**cIMP**

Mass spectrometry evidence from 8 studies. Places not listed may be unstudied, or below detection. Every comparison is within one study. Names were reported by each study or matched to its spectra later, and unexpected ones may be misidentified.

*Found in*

• peritoneal macrophages (Mus musculus)  2 studies
• blood plasma (Homo sapiens)  1 study
• blood (Homo sapiens)  1 study
• red blood cells (Homo sapiens)  1 study
• macrophages (Mus musculus)  1 study
• macrophages (Mus musculus with Homo sapiens)  1 study
• peritoneal macrophages (Mus musculus with Homo sapiens)  1 study
• blood plasma (Mus musculus)  1 study
• skeletal muscle (tibialis anterior) (Mus musculus)  1 study
• skeletal muscle (upper arm) (Mus musculus)  1 study

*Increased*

• leukodepleted packed red blood cells from healthy adult donors in ACD-A/AS-3 additive solution, cold-stored; 42 days of cold storage vs 1 day: 41× (n=6)
• leukodepleted packed red blood cells from healthy adult donors in ACD-A/AS-3 additive solution, cold-stored; 7 days of cold storage vs 1 day: 2.9× (n=6)

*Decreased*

• blood plasma of mice; iron dextran vs saline, not irradiated: 2.9× (n=4)
• blood plasma of mice; 8 Gy irradiation vs not irradiated, iron-loaded: 2.4× (n=5)
• blood plasma of mice; 11 Gy irradiation vs not irradiated, iron-loaded: 2.3× (n=5)